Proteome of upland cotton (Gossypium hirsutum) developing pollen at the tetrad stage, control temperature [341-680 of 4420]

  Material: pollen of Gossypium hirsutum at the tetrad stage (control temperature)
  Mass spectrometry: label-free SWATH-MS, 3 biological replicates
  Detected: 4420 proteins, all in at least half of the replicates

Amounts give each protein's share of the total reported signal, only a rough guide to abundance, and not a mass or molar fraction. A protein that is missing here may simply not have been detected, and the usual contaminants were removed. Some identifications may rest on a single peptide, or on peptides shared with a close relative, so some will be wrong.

  17.3 kDa class I heat shock protein-like (LMWHSP7) | 0.061%
  Probable mitochondrial-processing peptidase subunit beta, mitochondrial isoform X1 (LOC107911832) | 0.06%
  T-complex protein 1 subunit epsilon (LOC107922229) | 0.06%
  NADH dehydrogenase [ubiquinone] 1 alpha subcomplex subunit 12 (LOC107891511) | 0.059%
  MAR-binding filament-like protein 1-1 isoform X1 (LOC107889132) | 0.059%
  Ribosomal protein (LOC107959356) | 0.059%
  Acetolactate synthase (AHAS) | 0.059%
  A0A1U8IZT3 | 0.059%
  PITH domain-containing protein 1 (LOC107901495) | 0.058%
  oligopeptidase A (LOC107901902) | 0.057%
  40S ribosomal protein S17-like (LOC107926441) | 0.057%
  Probable plastid-lipid-associated protein 13, chloroplastic (LOC107889502) | 0.057%
  2-alkenal reductase (NADP(+)-dependent) (LOC107927492) | 0.057%
  phosphoserine transaminase (LOC107955620) | 0.056%
  Proteasome subunit alpha type (LOC107889031) | 0.056%
  RNA-binding protein Y14 (LOC107891439) | 0.056%
  Short-chain dehydrogenase/reductase SDRA isoform X1 (LOC107905675) | 0.056%
  DUF1421 domain-containing protein (LOC107909294) | 0.056%
  Localized to the inner membrane of the chloroplast-like (LOC107922460) | 0.055%
  Chaperonin CPN60-2, mitochondrial isoform X2 (LOC107924713) | 0.055%
  UDP-glucuronate decarboxylase (LOC107897825) | 0.055%
  Eukaryotic translation initiation factor 3 subunit F (LOC107934980) | 0.055%
  DUF985 domain-containing protein (LOC107958841) | 0.055%
  Glycine-rich RNA-binding protein GRP1A (LOC107952135) | 0.055%
  Aspartic proteinase (LOC107962007) | 0.055%
  40S ribosomal protein S14-2 (LOC107932416) | 0.055%
  AT-rich interactive domain-containing protein 5 isoform X1 (LOC107922257) | 0.055%
  ADP/ATP translocase (LOC107915706) | 0.055%
  60S ribosomal protein L26-1 (LOC107914344) | 0.055%
  Heat shock cognate 70 kDa protein 2 (LOC107906541) | 0.055%
  Uncharacterized protein isoform X2 (LOC107946167) | 0.054%
  Homoserine dehydrogenase (LOC107950318) | 0.054%
  Puromycin-sensitive aminopeptidase (LOC107963795) | 0.054%
  14-3-3-like protein (LOC107934138) | 0.054%
  ABC transporter I family member 6, chloroplastic (LOC107904386) | 0.054%
  DNA repair RAD52-like protein 1, mitochondrial (LOC107951102) | 0.053%
  14-3-3-like protein B (LOC107905057) | 0.053%
  14-3-3-like protein (LOC107943924) | 0.052%
  Ubiquitin extension protein (UBQ7) | 0.052%
  aspartate carbamoyltransferase (LOC107932784) | 0.052%
  Single-stranded DNA-binding protein, mitochondrial isoform X2 (LOC107899067) | 0.052%
  RGG repeats nuclear RNA binding protein A isoform X1 (LOC107929674) | 0.052%
  Diphosphomevalonate decarboxylase (LOC107920209) | 0.051%
  dihydropyrimidine dehydrogenase (NADP(+)) (LOC107890863) | 0.051%
  Citrate synthase (LOC107924402) | 0.051%
  Peroxisomal membrane protein PEX14 (LOC107939290) | 0.051%
  Acetyl-CoA acetyltransferase, cytosolic 1 (LOC107912464) | 0.051%
  Outer envelope pore protein 21, chloroplastic (LOC107905715) | 0.051%
  Protein disulfide-isomerase 5-1 (LOC107953209) | 0.051%
  Acetyl-CoA acetyltransferase, cytosolic 1 (LOC107924144) | 0.05%
  A0A1U8IFW5 | 0.05%
  A0A1U8JTX0 | 0.05%
  Inosine-5'-monophosphate dehydrogenase (LOC107938614) | 0.05%
  4-hydroxy-3-methylbut-2-en-1-yl diphosphate synthase (Ferredoxin), chloroplastic isoform X2 (LOC107962783) | 0.05%
  Homoserine kinase (LOC107908983) | 0.05%
  adenylate kinase (LOC107921158) | 0.05%
  Splicing factor 3B subunit 6-like protein (LOC107939473) | 0.05%
  Katanin p60 ATPase-containing subunit A-like 2 isoform X1 (LOC107899080) | 0.05%
  A0A1U8M8M0 | 0.05%
  Uridine kinase C227.14 isoform X4 (LOC107924369) | 0.049%
  Palmitoyl-protein thioesterase 1 (LOC107945558) | 0.049%
  Deoxyhypusine hydroxylase (LOC107955448) | 0.049%
  Proteasome subunit beta (LOC107910378) | 0.049%
  Uncharacterized protein (LOC107922065) | 0.049%
  Catalase (LOC107917962) | 0.049%
  Naringenin,2-oxoglutarate 3-dioxygenase (LOC107912810) | 0.049%
  Mitochondrial outer membrane protein porin of 34 kDa (LOC107958611) | 0.049%
  Probable 3-hydroxyisobutyrate dehydrogenase-like 1, mitochondrial (LOC107962719) | 0.049%
  Protein disulfide-isomerase (LOC107922505) | 0.049%
  fructokinase (LOC107914659) | 0.048%
  Coatomer subunit delta (LOC107951942) | 0.048%
  Dirigent protein (LOC107903449) | 0.048%
  A0A1U8LI54 | 0.047%
  Protein decapping 5 (LOC107916823) | 0.047%
  glucan endo-1,3-beta-D-glucosidase (LOC107892821) | 0.047%
  UPF0603 protein At1g54780, chloroplastic (LOC107941400) | 0.047%
  A0A1U8MSC4 | 0.047%
  Heat shock factor-binding protein (LOC107926855) | 0.047%
  Biotin carboxyl carrier protein of acetyl-CoA carboxylase (LOC107960377) | 0.047%
  40S ribosomal protein S14-3 (LOC107893403) | 0.046%
  Chaperonin 60 subunit beta 2, chloroplastic isoform X1 (LOC107896231) | 0.046%
  2-keto-3-deoxy-L-rhamnonate aldolase (LOC107950715) | 0.046%
  Cysteine synthase (LOC107924412) | 0.046%
  Uncharacterized protein LOC107948614 (LOC107948614) | 0.046%
  Protein SGT1 homolog (LOC107944433) | 0.046%
  RNA-binding KH domain-containing protein PEPPER isoform X1 (LOC107926280) | 0.046%
  Probable N-succinyldiaminopimelate aminotransferase DapC (LOC107951450) | 0.045%
  alcohol dehydrogenase (LOC107939013) | 0.045%
  Ultraviolet-B receptor UVR8 (LOC107912719) | 0.045%
  Cyclase-like protein 2 (LOC107934145) | 0.045%
  SKP1-like protein (LOC107947149) | 0.045%
  Peptidyl-prolyl cis-trans isomerase (LOC107910542) | 0.045%
  COP9 signalosome complex subunit 8 (LOC107940975) | 0.045%
  Apoptotic chromatin condensation inducer in the nucleus-like (LOC107950386) | 0.045%
  ATP synthase subunit gamma, mitochondrial (LOC107951225) | 0.045%
  Mitochondrial import inner membrane translocase subunit (LOC107943632) | 0.045%
  UTP--glucose-1-phosphate uridylyltransferase (UGP1) | 0.045%
  HMG-Y-related protein B (LOC107946285) | 0.045%
  GTP-binding protein YPTM2 (LOC107912205) | 0.045%
  Protein SPIRAL1-like 1 (LOC107920371) | 0.044%
  Protein SLOW GREEN 1, chloroplastic (LOC107948871) | 0.044%
  60S ribosomal protein L7a (LOC107912075) | 0.044%
  protein disulfide-isomerase (LOC107946037) | 0.044%
  Uridine 5'-monophosphate synthase (LOC107952158) | 0.044%
  40S ribosomal protein S28 (LOC107935967) | 0.044%
  Protein OSB3, chloroplastic/mitochondrial (LOC107898675) | 0.044%
  Small ubiquitin-related modifier (LOC107943904) | 0.044%
  Coiled-coil-helix-coiled-coil-helix domain-containing protein 10, mitochondrial (LOC107908922) | 0.044%
  Succinate dehydrogenase [ubiquinone] iron-sulfur subunit, mitochondrial (LOC107926496) | 0.044%
  Single-stranded DNA-binding protein WHY1, chloroplastic isoform X3 (LOC107920217) | 0.044%
  Proteasome subunit alpha type (LOC107913836) | 0.043%
  A0A1U8LPN2 | 0.043%
  Sm protein F (LOC107942735) | 0.043%
  Uncharacterized protein At2g27730, mitochondrial (LOC107932523) | 0.043%
  Complex III subunit II (LOC107937317) | 0.043%
  Protein transport protein SEC13 homolog B (LOC107924493) | 0.042%
  DNA sliding clamp PCNA (LOC107950214) | 0.042%
  V-type proton ATPase subunit D-like (LOC107959679) | 0.042%
  adenine phosphoribosyltransferase (LOC107944500) | 0.042%
  pyruvate dehydrogenase (acetyl-transferring) (LOC107961821) | 0.042%
  A0A1U8MZI6 | 0.042%
  LOW QUALITY PROTEIN: heat shock cognate protein 80 (LOC107919478) | 0.042%
  glutamate-1-semialdehyde 2,1-aminomutase (LOC107953580) | 0.042%
  Dolichyl-diphosphooligosaccharide--protein glycosyltransferase subunit 1 (LOC107910300) | 0.042%
  L-ascorbate peroxidase (LOC107927982) | 0.041%
  Two-component response regulator ARR17 (LOC107916277) | 0.041%
  17.6 kDa class I heat shock protein 2-like (LMWHSP6) | 0.041%
  Ketol-acid reductoisomerase (LOC107930369) | 0.041%
  Carboxypeptidase (LOC107959767) | 0.041%
  Nascent polypeptide-associated complex subunit alpha-like protein 2 (LOC107947184) | 0.041%
  Glucan endo-1,3-beta-D-glucosidase isoform X2 (LOC107938505) | 0.04%
  Malate dehydrogenase (LOC107897068) | 0.04%
  A0A1U8NIY7 | 0.04%
  ADP-ribosylation factor (ARF1) | 0.04%
  Protein STRICTOSIDINE SYNTHASE-LIKE 3 (LOC107901491) | 0.04%
  Mesoderm development candidate 2 (LOC107952773) | 0.04%
  Gamma carbonic anhydrase-like 1, mitochondrial (LOC107913432) | 0.04%
  Tryptophan synthase alpha chain isoform X1 (LOC107936474) | 0.04%
  Uncharacterized protein At4g28440 (LOC107886581) | 0.04%
  Protein SLOW GREEN 1, chloroplastic (LOC107941247) | 0.04%
  Plant UBX domain-containing protein 4 (LOC107958296) | 0.04%
  Alpha-soluble NSF attachment protein (LOC107926550) | 0.04%
  Small ribosomal subunit protein cS22 (LOC107959531) | 0.04%
  FAM10 family protein At4g22670 isoform X2 (LOC107931298) | 0.04%
  A0A1U8PJ06 | 0.04%
  Co-chaperone protein p23 (LOC107949661) | 0.04%
  NADH dehydrogenase [ubiquinone] iron-sulfur protein 8-B, mitochondrial (LOC107908780) | 0.039%
  phosphopyruvate hydratase (LOC107908720) | 0.039%
  Prefoldin subunit 1 (LOC107904383) | 0.039%
  A0A1U8LWB2 | 0.039%
  RRM domain-containing protein (LOC107919807) | 0.039%
  phosphoserine phosphatase (LOC107953478) | 0.039%
  Uncharacterized protein LOC107887089 (LOC107887089) | 0.039%
  LOW QUALITY PROTEIN: probable mannitol dehydrogenase (LOC107947223) | 0.038%
  Reactive Intermediate Deaminase A, chloroplastic (LOC107920754) | 0.038%
  Stomatin-like protein 2, mitochondrial (LOC107916575) | 0.038%
  Glutamate dehydrogenase (LOC107886252) | 0.038%
  Protein phosphatase 1 regulatory inhibitor subunit PPP1R7 homolog (LOC107932085) | 0.038%
  E2 ubiquitin-conjugating enzyme (LOC107955607) | 0.038%
  L-ascorbate peroxidase (LOC107952958) | 0.038%
  2-nitropropane dioxygenase (LOC107942989) | 0.038%
  Small heat shock protein, chloroplastic (LOC107933331) | 0.038%
  Plant UBX domain-containing protein 8 (LOC107947000) | 0.038%
  PITH domain-containing protein At3g04780 (LOC107893224) | 0.038%
  Biotin carboxyl carrier protein of acetyl-CoA carboxylase (LOC107892382) | 0.038%
  Membrane-associated 30 kDa protein, chloroplastic isoform X2 (LOC107914625) | 0.037%
  phosphopyruvate hydratase (LOC107935612) | 0.037%
  40S ribosomal protein S12 (LOC107901582) | 0.037%
  ATP-dependent 6-phosphofructokinase (LOC107901506) | 0.037%
  N-carbamoylputrescine amidase (LOC107889178) | 0.037%
  Deoxyuridine 5'-triphosphate nucleotidohydrolase (LOC107905417) | 0.037%
  monodehydroascorbate reductase (NADH) (LOC107928204) | 0.037%
  Chaperone protein dnaJ A6, chloroplastic (LOC107950454) | 0.037%
  Hexosyltransferase (LOC107908200) | 0.037%
  Stem-specific protein TSJT1 (LOC107914889) | 0.037%
  Nuclear transcription factor Y subunit C-1 (LOC107944317) | 0.037%
  Activator of 90 kDa heat shock protein ATPase homolog (LOC107952833) | 0.037%
  3,4-dihydroxy-2-butanone kinase isoform X1 (LOC107887161) | 0.037%
  Tubulin-specific chaperone A (LOC107962663) | 0.037%
  RNA helicase (LOC107928882) | 0.036%
  Dolichyl-diphosphooligosaccharide--protein glycosyltransferase subunit 1 (LOC107904078) | 0.036%
  Protein decapping 5 isoform X2 (LOC107946459) | 0.036%
  Translation machinery-associated protein 22 (LOC107962858) | 0.036%
  NADH dehydrogenase [ubiquinone] iron-sulfur protein 3 (nad9) | 0.036%
  60S acidic ribosomal protein P2A (LOC107928203) | 0.036%
  Plastid-lipid-associated protein, chloroplastic (LOC107905678) | 0.036%
  GDSL esterase/lipase At1g29660 (LOC107907357) | 0.036%
  Acid phosphatase 1 (LOC107962707) | 0.036%
  Aminoacyl tRNA synthase complex-interacting multifunctional protein 1 isoform X1 (LOC107916292) | 0.035%
  Lysosomal Pro-X carboxypeptidase (LOC107935273) | 0.035%
  Proteasome subunit beta (LOC107886397) | 0.035%
  28 kDa ribonucleoprotein, chloroplastic (LOC107953551) | 0.035%
  Protein TIC 22, chloroplastic (LOC107922621) | 0.035%
  Acetyl-coenzyme A carboxylase carboxyl transferase subunit beta, chloroplastic (accD) | 0.035%
  Cytochrome P450 703A2 (LOC107947528) | 0.035%
  Ribonuclease P protein subunit p25-like protein isoform X3 (LOC107925362) | 0.035%
  Protein LIM1 (LOC107900728) | 0.035%
  Aconitate hydratase (LOC107903915) | 0.035%
  Alcohol dehydrogenase 1B (LOC107914484) | 0.035%
  A0A1U8JBY0 | 0.035%
  alcohol dehydrogenase (LOC107952016) | 0.035%
  Enoyl-[acyl-carrier-protein] reductase [NADH], chloroplastic (LOC107945393) | 0.035%
  Zinc finger CCCH domain-containing protein 14 (LOC107953524) | 0.035%
  superoxide dismutase (LOC107904452) | 0.034%
  DEAD-box ATP-dependent RNA helicase 53, mitochondrial (LOC107959735) | 0.034%
  Protein argonaute 4 (LOC107906203) | 0.034%
  Thioredoxin M3, chloroplastic isoform X3 (LOC107953391) | 0.034%
  Chalcone-flavonone isomerase family protein (LOC107962221) | 0.034%
  Clathrin light chain (LOC107960000) | 0.034%
  Proteasome subunit beta (LOC107922441) | 0.034%
  S-adenosylmethionine synthase (LOC107910600) | 0.034%
  (S)-2-hydroxy-acid oxidase (GOX) | 0.034%
  ATP synthase subunit O, mitochondrial (LOC107934796) | 0.034%
  Nuclear transport factor 2 isoform X2 (LOC107924312) | 0.034%
  phosphopyruvate hydratase (LOC107953663) | 0.034%
  ER membrane protein complex subunit 8/9 homolog (LOC107931188) | 0.033%
  GLABROUS1 enhancer-binding protein-like (LOC107936159) | 0.033%
  Glutathione S-transferase DHAR2 (LOC107930662) | 0.033%
  Major allergen Pru ar 1 (LOC107908518) | 0.033%
  Glyceraldehyde-3-phosphate dehydrogenase (LOC107909816) | 0.033%
  Hsp70-Hsp90 organizing protein 3 (LOC107924079) | 0.033%
  A0A1U8P2E6 | 0.033%
  Dynamin-related protein 1E (LOC107943054) | 0.033%
  ATP-dependent Clp protease proteolytic subunit (LOC107946968) | 0.033%
  cysteine-S-conjugate beta-lyase (LOC107925701) | 0.033%
  FAS1 domain-containing protein SELMODRAFT_448915 (LOC107904415) | 0.033%
  A0A1U8KQB3 | 0.033%
  Aspartate aminotransferase (H2D5S4) | 0.032%
  Ubiquitin domain-containing protein DSK2a isoform X1 (LOC107898536) | 0.032%
  Hydroxymethylglutaryl-CoA synthase (LOC107936427) | 0.032%
  Ketol-acid reductoisomerase, chloroplastic (LOC107900646) | 0.032%
  Lactoylglutathione lyase (LOC107932790) | 0.032%
  UPF0587 protein C1orf123 homolog (LOC107897078) | 0.032%
  A0A1U8K9W3 | 0.032%
  Probable prefoldin subunit 2 (LOC107930742) | 0.032%
  Histone H2A (LOC107894206) | 0.032%
  Cytochrome b-c1 complex subunit Rieske, mitochondrial (LOC107924147) | 0.032%
  Signal recognition particle 54 kDa protein (LOC107897277) | 0.032%
  acetyl-CoA C-acyltransferase (LOC107915059) | 0.032%
  A0A1U8NYH8 | 0.032%
  Proteasome subunit beta (LOC107937945) | 0.032%
  A0A1U8N6C2 | 0.032%
  persulfide dioxygenase (LOC107933930) | 0.032%
  inorganic diphosphatase (LOC107889711) | 0.032%
  Pyruvate dehydrogenase E1 component subunit alpha (LOC107909608) | 0.032%
  A0A1U8N5K1 | 0.032%
  Protein DJ-1 homolog B (LOC107917733) | 0.032%
  proline--tRNA ligase (LOC107945987) | 0.032%
  Uncharacterized protein LOC107909843 (LOC107909843) | 0.031%
  Cyclase-like protein 2 (LOC121212221) | 0.031%
  RGG repeats nuclear RNA binding protein A (LOC107929675) | 0.031%
  (+)-lariciresinol reductase (LOC107900663) | 0.031%
  protein disulfide-isomerase (LOC107924555) | 0.031%
  Biotin carboxylase (LOC107942796) | 0.031%
  ER membrane protein complex subunit 10 (LOC107951835) | 0.031%
  Bifunctional protein FolD 2 (LOC107929925) | 0.031%
  Aspartate aminotransferase (LOC107906851) | 0.031%
  phosphoglycerate mutase (2,3-diphosphoglycerate-independent) (LOC107910752) | 0.031%
  Thioredoxin domain-containing protein 9 homolog (LOC107908864) | 0.031%
  Arginine biosynthesis bifunctional protein ArgJ, chloroplastic (LOC107891029) | 0.031%
  glucan endo-1,3-beta-D-glucosidase (LOC107939138) | 0.031%
  Eukaryotic translation initiation factor 3 subunit G (LOC107943593) | 0.031%
  Small ribosomal subunit protein bS18c (LOC107937026) | 0.031%
  Ankyrin repeat domain-containing protein 2B-like (LOC107920292) | 0.031%
  Sulfotransferase (LOC107902197) | 0.031%
  ERBB-3 BINDING PROTEIN 1 (LOC107937079) | 0.03%
  Probable ADP-ribosylation factor GTPase-activating protein AGD8 (LOC107924282) | 0.03%
  Leucine aminopeptidase 1 (LOC107961664) | 0.03%
  Leucine aminopeptidase 1 (LOC107901597) | 0.03%
  arginine--tRNA ligase (LOC107958718) | 0.03%
  Uncharacterized protein (LOC107958483) | 0.03%
  ATP synthase subunit delta', mitochondrial (LOC107943053) | 0.03%
  diaminopimelate decarboxylase (LOC107942432) | 0.03%
  Bifunctional TH2 protein, mitochondrial (LOC107899178) | 0.03%
  small monomeric GTPase (LOC107926896) | 0.03%
  Urease accessory protein G (LOC107913777) | 0.03%
  A0A1U8KFL0 | 0.03%
  Annexin (LOC107898581) | 0.03%
  V-type proton ATPase subunit E-like (LOC107947044) | 0.03%
  Elongation factor P isoform X1 (LOC107941819) | 0.03%
  Formate--tetrahydrofolate ligase (LOC107939256) | 0.03%
  Replication factor C subunit 2 (LOC107963759) | 0.03%
  Peroxisomal and mitochondrial division factor 2-like (LOC107945734) | 0.03%
  COBW domain-containing protein 1 isoform X1 (LOC107937085) | 0.03%
  Sorting nexin 2A (LOC107927085) | 0.03%
  Luminal-binding protein 5 (LOC107904512) | 0.03%
  Mitochondrial outer membrane protein porin 2 (LOC107957914) | 0.029%
  Mitochondrial amidoxime reducing component 2 (LOC107958694) | 0.029%
  Protein CDI (LOC107938690) | 0.029%
  Splicing factor 3B subunit 4 (LOC107914295) | 0.029%
  Catalase (LOC107905725) | 0.029%
  Mitochondrial outer membrane protein porin of 36 kDa (LOC107960080) | 0.029%
  monodehydroascorbate reductase (NADH) (LOC107889553) | 0.029%
  Cell division cycle protein 48 homolog (LOC107931226) | 0.029%
  Probable enoyl-CoA hydratase 1, peroxisomal (LOC107910232) | 0.029%
  Anamorsin homolog (LOC107922725) | 0.029%
  phosphopantothenoylcysteine decarboxylase (LOC107960419) | 0.029%
  Eukaryotic translation initiation factor 4B3 (LOC107949077) | 0.029%
  peptidylprolyl isomerase (LOC107961710) | 0.029%
  Glutamyl-tRNA(Gln) amidotransferase subunit C, chloroplastic/mitochondrial (LOC107929855) | 0.029%
  Protein MODIFIER OF SNC1 11 isoform X1 (LOC107920028) | 0.029%
  A0A1U8N6U4 | 0.029%
  Mitochondrial outer membrane protein porin of 36 kDa (LOC107908087) | 0.029%
  A0A1U8NDN5 | 0.029%
  Glutamate--cysteine ligase, chloroplastic (LOC107896479) | 0.029%
  Protein LSM12 homolog (LOC107961671) | 0.029%
  Probable N-acetyl-gamma-glutamyl-phosphate reductase, chloroplastic (LOC107954150) | 0.029%
  D-3-phosphoglycerate dehydrogenase (LOC107945142) | 0.029%
  leucine--tRNA ligase (LOC107941996) | 0.029%
  Universal stress protein PHOS34 (LOC107886024) | 0.028%
  Aspartic proteinase A1 (LOC107920178) | 0.028%
  Programmed cell death protein 4 (LOC107940155) | 0.028%
  Omega-amidase, chloroplastic (LOC107953903) | 0.028%
  60S ribosomal protein L27a-3 (LOC107898656) | 0.028%
  5-methyltetrahydropteroyltriglutamate--homocysteine S-methyltransferase (LOC107962933) | 0.028%
  Cysteine proteinase RD21A (LOC107918076) | 0.028%
  14-3-3 protein 6 (LOC107908945) | 0.028%
  UDP-arabinopyranose mutase (LOC107952845) | 0.028%
  Actin-like (LOC107890355) | 0.028%
  Huntingtin-interacting protein K (LOC107938668) | 0.028%
  acetyl-CoA C-acyltransferase (LOC107897747) | 0.028%
  Serpin-ZX (LOC107940684) | 0.028%
  Glucosidase II subunit alpha (LOC107911691) | 0.028%
  Probable prefoldin subunit 5 (LOC107928971) | 0.028%
  Uncharacterized protein LOC107894742 (LOC107894742) | 0.027%
  A0A1U8LPJ6 | 0.027%
  Germin-like protein (LOC107932262) | 0.027%
  Thioredoxin reductase (LOC107910916) | 0.027%
  Succinate--CoA ligase [ADP-forming] subunit beta, mitochondrial (LOC107954628) | 0.027%
  Ultraviolet-B receptor UVR8 (LOC107914445) | 0.027%
  inorganic diphosphatase (LOC107932167) | 0.027%
  Farnesyl pyrophosphate synthase 1 (FPS2) | 0.027%
  Pentatricopeptide repeat-containing protein At4g35850, mitochondrial (LOC107914223) | 0.027%
  GTP cyclohydrolase II (LOC107898789) | 0.027%
  ATP-dependent zinc metalloprotease FTSH 2, chloroplastic (LOC107933089) | 0.027%
  Nicotinate N-methyltransferase 1 (LOC107948130) | 0.027%
  phosphoglucomutase (alpha-D-glucose-1,6-bisphosphate-dependent) (LOC107922163) | 0.027%
  Xylose isomerase (LOC107904720) | 0.027%
  Elongation factor 1-gamma (LOC107945197) | 0.027%
  Pre-mRNA-splicing factor ISY1 homolog (LOC107950582) | 0.027%